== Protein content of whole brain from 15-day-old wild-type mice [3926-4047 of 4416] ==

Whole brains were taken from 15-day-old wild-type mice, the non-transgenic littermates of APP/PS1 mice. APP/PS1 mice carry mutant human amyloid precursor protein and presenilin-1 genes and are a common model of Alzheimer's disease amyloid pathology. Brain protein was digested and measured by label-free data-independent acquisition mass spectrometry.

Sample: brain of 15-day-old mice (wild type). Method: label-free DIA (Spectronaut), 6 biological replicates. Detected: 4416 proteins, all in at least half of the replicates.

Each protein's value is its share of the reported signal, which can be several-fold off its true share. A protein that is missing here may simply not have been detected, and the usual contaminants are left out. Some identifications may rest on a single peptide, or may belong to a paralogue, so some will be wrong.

{"rank": 3926, "gene name": "Mrpl24", "description": "Large ribosomal subunit protein uL24m", "share (ppm)": 2.3, "detected in": "6/6"}
{"rank": 3927, "gene name": "Nudt16l1", "description": "Tudor-interacting repair regulator protein", "share (ppm)": 2.2, "detected in": "6/6"}
{"rank": 3928, "gene name": "Hspbp1", "description": "Hsp70-binding protein 1", "share (ppm)": 2.2, "detected in": "6/6"}
{"rank": 3929, "gene name": "Mcph1", "description": "Microcephalin", "share (ppm)": 2.2, "detected in": "6/6"}
{"rank": 3930, "gene name": "Flnb", "description": "Filamin-B", "share (ppm)": 2.2, "detected in": "6/6"}
{"rank": 3931, "gene name": "Chd4", "description": "Chromodomain-helicase-DNA-binding protein 4", "share (ppm)": 2.2, "detected in": "6/6"}
{"rank": 3932, "gene name": "Usp47", "description": "Ubiquitin carboxyl-terminal hydrolase 47", "share (ppm)": 2.2, "detected in": "6/6"}
{"rank": 3933, "gene name": "Usp19", "description": "Ubiquitin carboxyl-terminal hydrolase 19", "share (ppm)": 2.2, "detected in": "6/6"}
{"rank": 3934, "gene name": "Mrps26", "description": "Small ribosomal subunit protein mS26", "share (ppm)": 2.2, "detected in": "6/6"}
{"rank": 3935, "gene name": "Rpap3", "description": "RNA polymerase II-associated protein 3", "share (ppm)": 2.2, "detected in": "6/6"}
{"rank": 3936, "gene name": "Tnrc6b", "description": "Trinucleotide repeat-containing gene 6B protein", "share (ppm)": 2.2, "detected in": "6/6"}
{"rank": 3937, "gene name": "Dhps", "description": "Deoxyhypusine synthase", "share (ppm)": 2.2, "detected in": "6/6"}
{"rank": 3938, "gene name": "Ccdc91", "description": "Coiled-coil domain-containing protein 91", "share (ppm)": 2.2, "detected in": "6/6"}
{"rank": 3939, "gene name": "Epha7", "description": "Ephrin type-A receptor 7", "share (ppm)": 2.2, "detected in": "6/6"}
{"rank": 3940, "gene name": "Eif2s3y", "description": "Eukaryotic translation initiation factor 2 subunit 3, Y-linked", "share (ppm)": 2.2, "detected in": "3/6"}
{"rank": 3941, "gene name": "Acsf3", "description": "Malonate--CoA ligase ACSF3, mitochondrial", "share (ppm)": 2.1, "detected in": "6/6"}
{"rank": 3942, "gene name": "Clpb", "description": "Mitochondrial disaggregase", "share (ppm)": 2.1, "detected in": "6/6"}
{"rank": 3943, "gene name": "Ufsp2", "description": "Ufm1-specific protease 2", "share (ppm)": 2.1, "detected in": "6/6"}
{"rank": 3944, "gene name": "Selenom", "description": "Selenoprotein M", "share (ppm)": 2.1, "detected in": "6/6"}
{"rank": 3945, "gene name": "Brd3/Brd4", "description": "Bromodomain-containing protein 3", "share (ppm)": 2.1, "detected in": "6/6"}
{"rank": 3946, "gene name": "Akt1", "description": "RAC-alpha serine/threonine-protein kinase", "share (ppm)": 2.1, "detected in": "6/6"}
{"rank": 3947, "gene name": "Nacc1/Nacc2", "description": "Nucleus accumbens-associated protein 1", "share (ppm)": 2.1, "detected in": "6/6"}
{"rank": 3948, "gene name": "C1qa", "description": "Complement C1q subcomponent subunit A", "share (ppm)": 2.1, "detected in": "5/6"}
{"rank": 3949, "gene name": "Adck1", "description": "AarF domain-containing protein kinase 1", "share (ppm)": 2.1, "detected in": "6/6"}
{"rank": 3950, "gene name": "Brinp2", "description": "BMP/retinoic acid-inducible neural-specific protein 2", "share (ppm)": 2.1, "detected in": "6/6"}
{"rank": 3951, "gene name": "Pgam5", "description": "Serine/threonine-protein phosphatase PGAM5, mitochondrial", "share (ppm)": 2.1, "detected in": "6/6"}
{"rank": 3952, "gene name": "Agpat1", "description": "1-acyl-sn-glycerol-3-phosphate acyltransferase alpha", "share (ppm)": 2.1, "detected in": "5/6"}
{"rank": 3953, "gene name": "Edc4", "description": "Enhancer of mRNA-decapping protein 4", "share (ppm)": 2.1, "detected in": "6/6"}
{"rank": 3954, "gene name": "Ncoa7", "description": "Nuclear receptor coactivator 7", "share (ppm)": 2.1, "detected in": "6/6"}
{"rank": 3955, "gene name": "Vps8", "description": "Vacuolar protein sorting-associated protein 8 homolog", "share (ppm)": 2.1, "detected in": "6/6"}
{"rank": 3956, "gene name": "Dhdh", "description": "Trans-1,2-dihydrobenzene-1,2-diol dehydrogenase", "share (ppm)": 2, "detected in": "6/6"}
{"rank": 3957, "gene name": "Necab2", "description": "N-terminal EF-hand calcium-binding protein 2", "share (ppm)": 2, "detected in": "6/6"}
{"rank": 3958, "gene name": "Map3k12", "description": "Mitogen-activated protein kinase kinase kinase 12", "share (ppm)": 2, "detected in": "6/6"}
{"rank": 3959, "gene name": "Gnb3", "description": "Guanine nucleotide-binding protein G(I)/G(S)/G(T) subunit beta-3", "share (ppm)": 2, "detected in": "5/6"}
{"rank": 3960, "gene name": "Kcnq2", "description": "Potassium voltage-gated channel subfamily KQT member 2", "share (ppm)": 2, "detected in": "6/6"}
{"rank": 3961, "gene name": "Tmco1", "description": "Calcium load-activated calcium channel", "share (ppm)": 2, "detected in": "6/6"}
{"rank": 3962, "gene name": "Abcg2", "description": "Broad substrate specificity ATP-binding cassette transporter ABCG2", "share (ppm)": 2, "detected in": "3/6"}
{"rank": 3963, "gene name": "Snph", "description": "Syntaphilin", "share (ppm)": 2, "detected in": "6/6"}
{"rank": 3964, "gene name": "Kif2a", "description": "Kinesin-like protein KIF2A", "share (ppm)": 2, "detected in": "6/6"}
{"rank": 3965, "gene name": "Tsc22d3", "description": "TSC22 domain family protein 3", "share (ppm)": 2, "detected in": "6/6"}
{"rank": 3966, "gene name": "Dym", "description": "Dymeclin", "share (ppm)": 2, "detected in": "6/6"}
{"rank": 3967, "gene name": "Cyfip1", "description": "Cytoplasmic FMR1-interacting protein 1", "share (ppm)": 2, "detected in": "6/6"}
{"rank": 3968, "gene name": "Lrch1", "description": "Leucine-rich repeat and calponin homology domain-containing protein 1", "share (ppm)": 2, "detected in": "6/6"}
{"rank": 3969, "gene name": "Sema4a", "description": "Semaphorin-4A", "share (ppm)": 2, "detected in": "5/6"}
{"rank": 3970, "gene name": "Ppp4r1", "description": "Serine/threonine-protein phosphatase 4 regulatory subunit 1", "share (ppm)": 2, "detected in": "6/6"}
{"rank": 3971, "gene name": "Hypk", "description": "Huntingtin-interacting protein K", "share (ppm)": 2, "detected in": "6/6"}
{"rank": 3972, "gene name": "Pde8b", "description": "High affinity cAMP-specific and IBMX-insensitive 3',5'-cyclic phosphodiesterase 8B", "share (ppm)": 2, "detected in": "6/6"}
{"rank": 3973, "gene name": "Mars2", "description": "Methionine--tRNA ligase, mitochondrial", "share (ppm)": 2, "detected in": "6/6"}
{"rank": 3974, "gene name": "Spns1", "description": "Protein spinster homolog 1", "share (ppm)": 2, "detected in": "6/6"}
{"rank": 3975, "gene name": "Wdr12", "description": "Ribosome biogenesis protein WDR12", "share (ppm)": 2, "detected in": "6/6"}
{"rank": 3976, "gene name": "Spats2l", "description": "SPATS2-like protein", "share (ppm)": 1.9, "detected in": "6/6"}
{"rank": 3977, "gene name": "Plg", "description": "Plasminogen", "share (ppm)": 1.9, "detected in": "6/6"}
{"rank": 3978, "gene name": "Q9CWU4", "description": "UPF0690 protein C1orf52 homolog", "share (ppm)": 1.9, "detected in": "6/6"}
{"rank": 3979, "gene name": "Slc25a20", "description": "Mitochondrial carnitine/acylcarnitine carrier protein", "share (ppm)": 1.9, "detected in": "6/6"}
{"rank": 3980, "gene name": "Fbll1", "description": "RNA 2'-O-methyltransferase FBLL1", "share (ppm)": 1.9, "detected in": "6/6"}
{"rank": 3981, "gene name": "Ttc38", "description": "Tetratricopeptide repeat protein 38", "share (ppm)": 1.9, "detected in": "6/6"}
{"rank": 3982, "gene name": "Tbl1xr1", "description": "F-box-like/WD repeat-containing protein TBL1XR1", "share (ppm)": 1.9, "detected in": "6/6"}
{"rank": 3983, "gene name": "Dennd5b", "description": "DENN domain-containing protein 5B", "share (ppm)": 1.9, "detected in": "6/6"}
{"rank": 3984, "gene name": "Adat2", "description": "tRNA-specific adenosine deaminase 2", "share (ppm)": 1.9, "detected in": "6/6"}
{"rank": 3985, "gene name": "Mrps11", "description": "Small ribosomal subunit protein uS11m", "share (ppm)": 1.9, "detected in": "6/6"}
{"rank": 3986, "gene name": "Ints11", "description": "Integrator complex subunit 11", "share (ppm)": 1.9, "detected in": "6/6"}
{"rank": 3987, "gene name": "Nolc1", "description": "Nucleolar and coiled-body phosphoprotein 1", "share (ppm)": 1.9, "detected in": "6/6"}
{"rank": 3988, "gene name": "Pcm1", "description": "Pericentriolar material 1 protein", "share (ppm)": 1.9, "detected in": "4/6"}
{"rank": 3989, "gene name": "Mrps16", "description": "Small ribosomal subunit protein bS16m", "share (ppm)": 1.9, "detected in": "5/6"}
{"rank": 3990, "gene name": "Zc3h18", "description": "Zinc finger CCCH domain-containing protein 18", "share (ppm)": 1.9, "detected in": "6/6"}
{"rank": 3991, "gene name": "Alpl", "description": "Alkaline phosphatase, tissue-nonspecific isozyme", "share (ppm)": 1.9, "detected in": "6/6"}
{"rank": 3992, "gene name": "P01864", "description": "Ig gamma-2A chain C region secreted form", "share (ppm)": 1.9, "detected in": "6/6"}
{"rank": 3993, "gene name": "Mrrf", "description": "Ribosome-recycling factor, mitochondrial", "share (ppm)": 1.9, "detected in": "6/6"}
{"rank": 3994, "gene name": "Prelid3a", "description": "PRELI domain containing protein 3A", "share (ppm)": 1.9, "detected in": "6/6"}
{"rank": 3995, "gene name": "Nop10", "description": "H/ACA ribonucleoprotein complex subunit 3", "share (ppm)": 1.9, "detected in": "6/6"}
{"rank": 3996, "gene name": "Hacd2", "description": "Very-long-chain (3R)-3-hydroxyacyl-CoA dehydratase 2", "share (ppm)": 1.9, "detected in": "6/6"}
{"rank": 3997, "gene name": "Camlg", "description": "Guided entry of tail-anchored proteins factor CAMLG", "share (ppm)": 1.9, "detected in": "6/6"}
{"rank": 3998, "gene name": "Ppp1r8", "description": "Nuclear inhibitor of protein phosphatase 1", "share (ppm)": 1.9, "detected in": "6/6"}
{"rank": 3999, "gene name": "Crocc", "description": "Rootletin", "share (ppm)": 1.8, "detected in": "6/6"}
{"rank": 4000, "gene name": "Rps27l", "description": "Small ribosomal subunit protein eS27-like", "share (ppm)": 1.8, "detected in": "6/6"}
{"rank": 4001, "gene name": "Dffa", "description": "DNA fragmentation factor subunit alpha", "share (ppm)": 1.8, "detected in": "6/6"}
{"rank": 4002, "gene name": "Fhip1b", "description": "FHF complex subunit HOOK-interacting protein 1B", "share (ppm)": 1.8, "detected in": "6/6"}
{"rank": 4003, "gene name": "Vipas39", "description": "Spermatogenesis-defective protein 39 homolog", "share (ppm)": 1.8, "detected in": "6/6"}
{"rank": 4004, "gene name": "Dzank1", "description": "Double zinc ribbon and ankyrin repeat-containing protein 1", "share (ppm)": 1.8, "detected in": "6/6"}
{"rank": 4005, "gene name": "Pmvk", "description": "Phosphomevalonate kinase", "share (ppm)": 1.8, "detected in": "6/6"}
{"rank": 4006, "gene name": "Ablim1", "description": "Actin-binding LIM protein 1", "share (ppm)": 1.8, "detected in": "3/6"}
{"rank": 4007, "gene name": "Sh3bp1", "description": "SH3 domain-binding protein 1", "share (ppm)": 1.8, "detected in": "5/6"}
{"rank": 4008, "gene name": "Ubp1", "description": "Upstream-binding protein 1", "share (ppm)": 1.8, "detected in": "6/6"}
{"rank": 4009, "gene name": "Obp1a", "description": "Odorant-binding protein 1a", "share (ppm)": 1.8, "detected in": "5/6"}
{"rank": 4010, "gene name": "Aplp2", "description": "Amyloid beta precursor like protein 2", "share (ppm)": 1.8, "detected in": "6/6"}
{"rank": 4011, "gene name": "Padi2", "description": "Protein-arginine deiminase type-2", "share (ppm)": 1.8, "detected in": "6/6"}
{"rank": 4012, "gene name": "Il16", "description": "Pro-interleukin-16", "share (ppm)": 1.8, "detected in": "3/6"}
{"rank": 4013, "gene name": "Cavin1", "description": "Caveolae-associated protein 1", "share (ppm)": 1.8, "detected in": "6/6"}
{"rank": 4014, "gene name": "Ctnnd2", "description": "Catenin delta-2", "share (ppm)": 1.8, "detected in": "6/6"}
{"rank": 4015, "gene name": "Cpsf2", "description": "Cleavage and polyadenylation specificity factor subunit 2", "share (ppm)": 1.8, "detected in": "6/6"}
{"rank": 4016, "gene name": "Ptpmt1", "description": "Phosphatidylglycerophosphatase and protein-tyrosine phosphatase 1", "share (ppm)": 1.8, "detected in": "6/6"}
{"rank": 4017, "gene name": "Scn4b", "description": "Sodium channel regulatory subunit beta-4", "share (ppm)": 1.8, "detected in": "6/6"}
{"rank": 4018, "gene name": "B3gat1", "description": "Galactosylgalactosylxylosylprotein 3-beta-glucuronosyltransferase 1", "share (ppm)": 1.8, "detected in": "3/6"}
{"rank": 4019, "gene name": "Myo1d", "description": "Unconventional myosin-Id", "share (ppm)": 1.8, "detected in": "5/6"}
{"rank": 4020, "gene name": "Plrg1", "description": "Pleiotropic regulator 1", "share (ppm)": 1.8, "detected in": "6/6"}
{"rank": 4021, "gene name": "Tspan13", "description": "Tetraspanin-13", "share (ppm)": 1.7, "detected in": "5/6"}
{"rank": 4022, "gene name": "Gys1", "description": "Glycogen [starch] synthase, muscle", "share (ppm)": 1.7, "detected in": "4/6"}
{"rank": 4023, "gene name": "Arhgef5", "description": "Rho guanine nucleotide exchange factor 5", "share (ppm)": 1.7, "detected in": "6/6"}
{"rank": 4024, "gene name": "Mical1", "description": "[F-actin]-monooxygenase MICAL1", "share (ppm)": 1.7, "detected in": "5/6"}
{"rank": 4025, "gene name": "Ppp1r11", "description": "E3 ubiquitin-protein ligase PPP1R11", "share (ppm)": 1.7, "detected in": "6/6"}
{"rank": 4026, "gene name": "Pptc7", "description": "Protein phosphatase PTC7 homolog", "share (ppm)": 1.7, "detected in": "6/6"}
{"rank": 4027, "gene name": "Angel2", "description": "Protein angel homolog 2", "share (ppm)": 1.7, "detected in": "6/6"}
{"rank": 4028, "gene name": "Gfap", "description": "Glial fibrillary acidic protein", "share (ppm)": 1.7, "detected in": "6/6"}
{"rank": 4029, "gene name": "Cdkn2aip", "description": "CDKN2A-interacting protein", "share (ppm)": 1.7, "detected in": "6/6"}
{"rank": 4030, "gene name": "Ptp4a1", "description": "Protein tyrosine phosphatase type IVA 1", "share (ppm)": 1.7, "detected in": "6/6"}
{"rank": 4031, "gene name": "Pigk", "description": "GPI-anchor transamidase", "share (ppm)": 1.7, "detected in": "6/6"}
{"rank": 4032, "gene name": "Creg1", "description": "Protein CREG1", "share (ppm)": 1.7, "detected in": "6/6"}
{"rank": 4033, "gene name": "C1ql2/C1ql3", "description": "Complement C1q-like protein 2", "share (ppm)": 1.7, "detected in": "6/6"}
{"rank": 4034, "gene name": "Cbl", "description": "E3 ubiquitin-protein ligase CBL", "share (ppm)": 1.7, "detected in": "6/6"}
{"rank": 4035, "gene name": "Apoh", "description": "Beta-2-glycoprotein 1", "share (ppm)": 1.7, "detected in": "6/6"}
{"rank": 4036, "gene name": "Tbc1d23", "description": "TBC1 domain family member 23", "share (ppm)": 1.7, "detected in": "6/6"}
{"rank": 4037, "gene name": "Mea1", "description": "Male-enhanced antigen 1", "share (ppm)": 1.7, "detected in": "6/6"}
{"rank": 4038, "gene name": "Fgd4", "description": "FYVE, RhoGEF and PH domain-containing protein 4", "share (ppm)": 1.7, "detected in": "6/6"}
{"rank": 4039, "gene name": "Sbno1/Sbno2", "description": "Protein strawberry notch homolog 1", "share (ppm)": 1.7, "detected in": "6/6"}
{"rank": 4040, "gene name": "Dnajb14", "description": "DnaJ homolog subfamily B member 14", "share (ppm)": 1.7, "detected in": "6/6"}
{"rank": 4041, "gene name": "Polr2i", "description": "DNA-directed RNA polymerase II subunit RPB9", "share (ppm)": 1.7, "detected in": "6/6"}
{"rank": 4042, "gene name": "Ptpn5", "description": "Tyrosine-protein phosphatase non-receptor type 5", "share (ppm)": 1.7, "detected in": "4/6"}
{"rank": 4043, "gene name": "Agtpbp1", "description": "Cytosolic carboxypeptidase 1", "share (ppm)": 1.7, "detected in": "6/6"}
{"rank": 4044, "gene name": "Dmap1", "description": "DNA methyltransferase 1-associated protein 1", "share (ppm)": 1.7, "detected in": "6/6"}
{"rank": 4045, "gene name": "Serpinf2", "description": "Alpha-2-antiplasmin", "share (ppm)": 1.6, "detected in": "6/6"}
{"rank": 4046, "gene name": "Akap8", "description": "A-kinase anchor protein 8", "share (ppm)": 1.6, "detected in": "6/6"}
{"rank": 4047, "gene name": "Rnf31", "description": "E3 ubiquitin-protein ligase RNF31", "share (ppm)": 1.6, "detected in": "6/6"}